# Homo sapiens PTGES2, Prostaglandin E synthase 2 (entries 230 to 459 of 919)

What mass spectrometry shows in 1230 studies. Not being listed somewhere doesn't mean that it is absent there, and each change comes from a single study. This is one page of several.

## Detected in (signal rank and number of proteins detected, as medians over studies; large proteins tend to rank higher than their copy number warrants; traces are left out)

  occipital artery: rank 1300 of 4200 (1 study)
  diffuse intrinsic pontine glioma cells: rank 1000 of 2600 (1 study)
  SK-N-SH cells (Homo sapiens with Severe acute respiratory syndrome coronavirus 2): rank 1400 of 4600 (1 study)
  mobilized peripheral blood CD34+ cells: rank 1900 of 8300 (1 study)
  HT-29 cells: rank 1700 of 7100 (6 studies, 590 to 2100)
  iPSC-derived dopaminergic neurons: rank 1900 of 8800 (1 study)
  SK-MEL-28 cells: rank 1700 of 7000 (2 studies, 1500 to 2000)
  embryonic stem cells: rank 1700 of 7100 (6 studies, 1400 to 3100)
  premotor cortex: rank 1300 of 3700 (1 study)
  peripheral blood AML blasts: rank 1600 of 5500 (1 study)
  pancreatic neuroendocrine neoplasm: rank 1700 of 7000 (1 study)
  143B cells: rank 1400 of 4500 (1 study)
  1411H cells: rank 960 of 2100 (1 study)
  A549 cells (Homo sapiens with Influenza B virus): rank 1500 of 5300 (1 study)
  jejunal enteroids: rank 1700 of 6700 (1 study)
  brain: rank 1500 of 4900 (4 studies, 760 to 1700)
  MOLT-4 cells: rank 1600 of 5600 (2 studies)
  blood platelets: rank 1400 of 4100 (1 study)
  thoracic aorta: rank 1800 of 6800 (1 study)
  cancer-associated fibroblasts: rank 1700 of 6700 (2 studies, 1500 to 2000)
  Panc-1 cells: rank 1700 of 6200 (6 studies, 910 to 3100)
  jejunal mucosa: rank 1700 of 6400 (1 study)
  Capan-2 cells: rank 1300 of 3600 (2 studies, 1200 to 1300)
  AML cells: rank 1600 of 5800 (4 studies, 870 to 2300)
  SCaBER cells: rank 1600 of 5400 (1 study)
  KM12SM cells: rank 1800 of 6700 (1 study)
  SW480 cells: rank 1800 of 6900 (7 studies, 820 to 2300)
  kidney tubular epithelial cells: rank 2100 of 9200 (1 study)
  HPAF-II cells: rank 1300 of 3400 (2 studies, 1100 to 1400)
  internal thoracic artery endothelial cells: rank 1200 of 3000 (1 study)
  CD4+ CAR-T cells: rank 1500 of 5100 (1 study)
  A-498 cells: rank 1600 of 5300 (2 studies, 1500 to 1600)
  placenta: rank 1100 of 2500 (1 study)
  meninges: rank 1100 of 2400 (1 study)
  bone marrow stromal stem cells: rank 1300 of 3700 (1 study)
  MNT-1 cells: rank 1700 of 5800 (2 studies, 1400 to 1900)
  testis: rank 1400 of 3900 (2 studies, 1300 to 1400)
  SK-N-BE(2)-C cells: rank 1500 of 4700 (1 study)
  iPSC-derived cardiac cells: rank 1800 of 6800 (1 study)
  JeKo-1 cells: rank 1600 of 5500 (1 study)
  SKOV3-IP1 cells: rank 1700 of 6300 (1 study)
  LS174T cells: rank 1500 of 4700 (2 studies, 1400 to 1600)
  OV81.2 cells: rank 1900 of 7200 (1 study)
  monocyte-derived mature dendritic cells (Homo sapiens with Human alphaherpesvirus 2): rank 1400 of 3900 (1 study)
  coronary artery endothelial cells: rank 1400 of 3900 (4 studies, 800 to 2600)
  HCC1937 cells: rank 1400 of 4100 (1 study)
  olfactory neuroepithelial cells: rank 1200 of 2900 (1 study)
  colon organoids: rank 1300 of 3300 (3 studies, 1300 to 2600)
  THP-1 macrophages: rank 1500 of 4900 (7 studies, 1400 to 3000)
  urinary bladder: rank 1500 of 4600 (1 study)
  HFF-1 cells: rank 1600 of 5400 (3 studies, 1600 to 2600)
  iPSC-derived neuronal cells: rank 1900 of 7600 (1 study)
  iPSC-derived neurons: rank 1800 of 6600 (5 studies, 1500 to 3000)
  olfactory bulb: rank 1200 of 3000 (2 studies, 1100 to 1400)
  mature monocyte-derived dendritic cells: rank 1400 of 3800 (1 study)
  colorectal tumor: rank 1400 of 4000 (5 studies, 1100 to 2000)
  OCI-Ly1 cells: rank 2000 of 7900 (1 study)
  nasal epithelium ALI culture (Homo sapiens with Severe acute respiratory syndrome coronavirus 2): rank 1500 of 4300 (1 study)
  BT-549 cells: rank 1700 of 5900 (4 studies, 1700 to 1900)
  mature monocyte-derived dendritic cells (Homo sapiens with human herpesvirus 2): rank 1400 of 3800 (1 study)
  HUVEC: rank 1800 of 6300 (6 studies, 800 to 3100)
  KG-1 cells: rank 1800 of 6000 (1 study)
  rectal cancer: rank 1400 of 4000 (1 study)
  Huh7 xenograft tumor (Homo sapiens with Mus musculus): rank 1500 of 4400 (1 study)
  induced pluripotent stem cells: rank 1900 of 7300 (18 studies, middle half 1700 to 2700)
  C-28/I2 cells: rank 1400 of 3800 (1 study)
  dermal lymphatic endothelial cells: rank 1600 of 4600 (1 study)
  HSMM-C3 cells: rank 1500 of 4100 (1 study)
  fibroblasts (Homo sapiens with human cytomegalovirus): rank 1900 of 6600 (1 study)
  BJ fibroblasts: rank 1100 of 2500 (1 study)
  HBLAK cells: rank 1100 of 2400 (1 study)
  HL-60 cells: rank 1700 of 5500 (4 studies, 1600 to 1900)
  TT cells: rank 2100 of 8100 (1 study)
  microglia: rank 2000 of 7200 (1 study)
  BeWo b30 cells: rank 1500 of 4000 (1 study)
  MV4-11 cells: rank 1800 of 6300 (6 studies, 1500 to 2200)
  SEM cells: rank 2100 of 8100 (1 study)
  brown adipocytes: rank 1300 of 3100 (1 study)
  intestinal organoid monolayers (Homo sapiens with microbial community): rank 1800 of 6300 (1 study)
  OKF6/TERT1 cells: rank 1500 of 4100 (1 study)
  MDA-MB-436 cells: rank 940 of 1600 (1 study)
  PC-3 cells: rank 1900 of 6400 (9 studies, middle half 1500 to 2300)
  1BR3-hTERT cells: rank 2000 of 7400 (1 study)
  CD3+ T cells: rank 1300 of 3100 (1 study)
  nasal epithelium ALI culture: rank 1500 of 4300 (1 study)
  SD-1 cells: rank 1800 of 5700 (1 study)
  acute myeloid leukemia cells: rank 1500 of 4300 (1 study)
  HCCLM3 cells: rank 1800 of 5800 (1 study)
  conventional CD4+ T cells: rank 1300 of 3000 (1 study)
  chronic lymphocytic leukemia cells: rank 1400 of 3800 (3 studies, 1200 to 2000)
  HepG2 cells: rank 1800 of 5800 (21 studies, middle half 1200 to 2100)
  SUM159PT cells: rank 1800 of 5600 (5 studies, 1200 to 2000)
  imBMEP-A cells: rank 1400 of 3500 (1 study)
  SW620 cells: rank 1900 of 6700 (4 studies, 1300 to 2300)
  HaCaT cells: rank 1500 of 3900 (7 studies, 420 to 2000)
  ovarian tumor: rank 2000 of 7300 (3 studies, 1900 to 2700)
  high-grade glioma: rank 1600 of 4600 (1 study)
  pancreatic duct-like organoids: rank 1700 of 5200 (2 studies, 1700 to 1800)
  SKM-1 cells: rank 1800 of 6000 (1 study)
  H1944 cells: rank 1200 of 2700 (1 study)
  urothelial cells: rank 2100 of 7500 (1 study)
  IMR-90 cells: rank 2100 of 7500 (1 study)
  MKN cells: rank 1100 of 2200 (1 study)
  Merkel cell carcinoma xenograft tumor (Homo sapiens with Mus musculus): rank 2500 of 11000 (1 study)
  HEK293A cells: rank 1600 of 4400 (1 study)
  JHOC-5 cells: rank 2000 of 6900 (2 studies, 1400 to 2600)
  brain organoids (Homo sapiens with Oropouche virus): rank 1700 of 5200 (1 study)
  pancreatic islets: rank 1800 of 5800 (2 studies, 1300 to 2400)
  SCC61 cells: rank 1400 of 3300 (1 study)
  urothelial cells (Homo sapiens with BK polyomavirus): rank 2100 of 7500 (1 study)
  Patu-T cells: rank 1300 of 2800 (1 study)
  EGI-1 cells: rank 1800 of 5800 (1 study)
  293T cells: rank 1800 of 5400 (2 studies, 1700 to 1800)
  OE33 cells: rank 1600 of 4600 (2 studies, 1300 to 2000)
  cerebral organoids: rank 1900 of 6100 (7 studies, 1200 to 4600)
  colon cancer cells: rank 1900 of 6100 (1 study)
  UPMM3 cells: rank 1400 of 3200 (1 study)
  Caco-2 cells (Homo sapiens with Severe acute respiratory syndrome coronavirus 2): rank 1700 of 5100 (4 studies, 780 to 2200)
  SNU-423 cells: rank 2000 of 6600 (1 study)
  cancer cell lines: rank 2000 of 6900 (2 studies, 970 to 3100)
  SH-SY5Y cells: rank 2100 of 7500 (12 studies, middle half 1800 to 2800)
  colon: rank 1600 of 4400 (7 studies, 1200 to 2700)
  OCI-AML5 cells: rank 1900 of 5900 (1 study)
  luminal progenitor cells: rank 1900 of 5800 (1 study)
  Kasumi-1 cells: rank 1600 of 4500 (3 studies, 1000 to 1800)
  HMy2.C1R cells: rank 2200 of 7700 (1 study)
  MDA-MB-415 cells: rank 1600 of 4000 (1 study)
  primary hepatocytes: rank 1700 of 4900 (3 studies, 910 to 2300)
  skin tumor: rank 2000 of 6500 (1 study)
  H292 cells: rank 1000 of 1700 (1 study)
  D283 Med cells: rank 2400 of 9600 (1 study)
  ovarian clear cell carcinoma cells: rank 1900 of 6100 (1 study)
  mitral valve: rank 1400 of 3000 (1 study)
  DKFZ-BT40 cells: rank 1900 of 5600 (1 study)
  amygdala: rank 1000 of 1700 (1 study)
  prostate cancer organoids: rank 2100 of 7100 (1 study)
  K562 cells: rank 2000 of 6100 (21 studies, middle half 1600 to 2300)
  circulating osteoprogenitor cells: rank 1300 of 2900 (1 study)
  EOL-1 cells: rank 1900 of 5900 (1 study)
  chorionic villi: rank 970 of 1500 (1 study)
  hepatocytes: rank 1500 of 3500 (7 studies, 1000 to 2000)
  H4 cells: rank 1800 of 5100 (1 study)
  lymphoblastoid cells: rank 1500 of 3600 (2 studies, 1200 to 1800)
  RPE1 cells: rank 1700 of 4600 (3 studies, 1500 to 2500)
  Caco-2 cells: rank 1800 of 4900 (6 studies, 1000 to 2100)
  iPSC-derived retinal pigment epithelium: rank 2200 of 7600 (1 study)
  regulatory T cells: rank 1400 of 3100 (1 study)
  LUHMES cells: rank 1700 of 4700 (2 studies, 1600 to 1900)
  A2780 cells: rank 2000 of 6100 (4 studies, 880 to 2300)
  JSQ-3 cells: rank 1400 of 3300 (1 study)
  peripheral blood mononuclear cells: rank 2000 of 6100 (4 studies, 1500 to 3200)
  iPSC-derived neural cells: rank 2300 of 8300 (1 study)
  EBC-1 cells: rank 1800 of 5000 (2 studies, 1500 to 2100)
  NCI-H1568 cells: rank 2200 of 7200 (1 study)
  UPMM2 cells: rank 1400 of 3000 (1 study)
  HEK293T cells (Homo sapiens with Severe acute respiratory syndrome coronavirus 2): rank 1900 of 5200 (1 study)
  cervical squamous cell carcinoma cells: rank 2000 of 6300 (1 study)
  glioblastoma tumor: rank 1400 of 3100 (1 study)
  AC16 cells: rank 2100 of 6500 (2 studies)
  OCI-AML2 cells: rank 1900 of 5200 (2 studies, 1800 to 2000)
  colon mucosa: rank 1600 of 3700 (4 studies, 1100 to 1900)
  monocyte-derived mature dendritic cells: rank 1600 of 3900 (1 study)
  monocyte-derived macrophages: rank 1600 of 3900 (10 studies, middle half 1400 to 2100)
  UMRC-2 cells: rank 1300 of 2400 (1 study)
  liver: rank 1800 of 4800 (18 studies, middle half 1500 to 2200)
  lung microvascular endothelial cells: rank 1800 of 4600 (1 study)
  SW1990 cells: rank 2200 of 7000 (1 study)
  osteoblasts: rank 2200 of 7100 (1 study)
  HFE cells: rank 1100 of 1700 (1 study)
  lung endothelial cells: rank 2400 of 8500 (1 study)
  QH cells: rank 1600 of 3500 (1 study)
  exocrine pancreas parenchyma: rank 1300 of 2500 (1 study)
  Huh7 cells (Homo sapiens with Poliovirus): rank 1100 of 1800 (1 study)
  subcutaneous adipose tissue: rank 1600 of 3900 (3 studies, 1500 to 2600)
  MM.1S cells: rank 2000 of 5600 (8 studies, middle half 1700 to 2200)
  UPMD2 cells: rank 1500 of 3200 (1 study)
  aortic endothelial cells: rank 2100 of 6100 (2 studies, 1600 to 2500)
  hTERT-BJ-5ta fibroblasts: rank 1300 of 2300 (1 study)
  ReN-derived astrocytes: rank 1300 of 2300 (1 study)
  WPMY-1 cells: rank 1500 of 3100 (1 study)
  SW480 and SW620 cells: rank 1600 of 3700 (1 study)
  dorsolateral prefrontal cortex: rank 1400 of 2800 (1 study)
  colon goblet cells: rank 2200 of 6800 (1 study)
  HEK293T cells: rank 2000 of 5400 (41 studies, middle half 1600 to 2500)
  intracellular in epithelial cells (Pseudomonas aeruginosa with Homo sapiens): rank 1700 of 4200 (1 study)
  A431/CCKBR cells: rank 1600 of 3500 (1 study)
  HaCaT cells (Homo sapiens with Human alphaherpesvirus 1): rank 2000 of 5800 (1 study)
  iPSC-derived astrocytes (Homo sapiens with JC polyomavirus): rank 2300 of 7600 (1 study)
  Huh7 cells (Homo sapiens with Dengue virus): rank 1100 of 1800 (1 study)
  1321N1 cells: rank 2800 of 11000 (1 study)
  cultured breast cell line: rank 2200 of 6900 (1 study)
  hTERT RPE-1 cells: rank 2300 of 7100 (3 studies, 1500 to 2900)
  iPSC-derived astrocytes: rank 2200 of 6800 (4 studies, 700 to 3800)
  giant cell tumor of bone cells: rank 2200 of 7000 (1 study)
  MOLM-13 cells: rank 1900 of 4800 (4 studies, 1400 to 2500)
  SCC13 cells: rank 1800 of 4400 (1 study)
  meningioma: rank 1200 of 2100 (1 study)
  endothelial cells: rank 1800 of 4300 (1 study)
  kidney endothelial cells: rank 2500 of 8500 (1 study)
  MEL202 R625G-DEG cells: rank 2400 of 7900 (1 study)
  MEG-01 cells: rank 2300 of 7300 (2 studies, 2300 to 2400)
  NCI-H838 cells: rank 1500 of 3100 (1 study)
  temporal lobe: rank 1700 of 3800 (1 study)
  CD4+ T cells: rank 2400 of 7700 (2 studies, 700 to 4100)
  MDA-MB-231 cells: rank 1900 of 5000 (28 studies, middle half 1500 to 2000)
  HT-1080 cells: rank 1900 of 5000 (5 studies, 1700 to 2400)
  OVCAR-8 cells: rank 2200 of 6300 (2 studies, 1500 to 2800)
  A673 cells: rank 2100 of 5900 (2 studies, 1700 to 2500)
  temporal artery: rank 1800 of 4200 (1 study)
  HLE-B3 cells: rank 1900 of 4600 (1 study)
  keratinocytes: rank 1800 of 4100 (6 studies, 690 to 3200)
  HD-MB03 cells: rank 1800 of 4300 (2 studies, 1300 to 2300)
  LP-1 cells: rank 2500 of 8100 (1 study)
  patient-derived glioblastoma cells: rank 1800 of 4100 (1 study)
  dermal microvascular endothelial cells: rank 2200 of 6700 (2 studies, 1900 to 2600)
  adipose-derived stem cells: rank 1500 of 3100 (1 study)
  neurons: rank 2100 of 5800 (1 study)
  blood outgrowth endothelial cells: rank 2500 of 8300 (1 study)
  glioblastoma cells: rank 2200 of 6400 (5 studies, 1400 to 2700)
  adipocytes: rank 1700 of 3700 (2 studies, 850 to 2500)
  NB4 cells: rank 1900 of 4900 (2 studies, 1900 to 2000)
  iPSC-derived macrophages: rank 1900 of 4500 (4 studies, 1400 to 2700)
  N/TERT keratinocytes: rank 1900 of 4700 (1 study)
  Ishikawa cells: rank 2000 of 5400 (2 studies, 1400 to 2700)
  trophectoderm-like cells: rank 2600 of 8600 (1 study)
  brainstem: rank 1800 of 4000 (1 study)
  monocytes: rank 1500 of 2800 (1 study)
  A431 cells: rank 2500 of 7900 (3 studies, 1600 to 2600)
  MRC-5 cells (Homo sapiens with Simian adenovirus Y25 with Severe acute respiratory syndrome coronavirus 2): rank 2100 of 5900 (1 study)
  SIG-M5 cells: rank 2100 of 5800 (1 study)